**Mus musculus H1f5 (Hist1h1b protein)**

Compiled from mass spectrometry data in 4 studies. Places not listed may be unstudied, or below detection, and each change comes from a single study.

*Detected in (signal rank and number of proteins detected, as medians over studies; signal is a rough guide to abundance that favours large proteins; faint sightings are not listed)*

• fibroblasts | rank 360 of 7900 (1 study)
• AML12 cells | rank 480 of 4100 (1 study)
• prefrontal cortex | rank 3300 of 6200 (1 study)
• thalamus | rank 4600 of 8800 (1 study)